== Plasmodium falciparum PF3D7_1468900 Zinc finger protein, putative ==

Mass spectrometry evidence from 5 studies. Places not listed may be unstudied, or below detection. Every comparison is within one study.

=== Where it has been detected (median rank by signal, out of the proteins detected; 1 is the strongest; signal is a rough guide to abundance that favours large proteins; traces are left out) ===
cultured cells	rank 620 of 3800 (2 studies, 550 to 700)
asexual blood stage (Plasmodium falciparum with Homo sapiens)	rank 780 of 5900 (1 study)
gametocytes	rank 800 of 4300 (1 study)
stage V gametocytes	rank 1300 of 2300 (1 study)
cultured cells (Plasmodium falciparum with Homo sapiens)	rank 1800 of 2600 (1 study)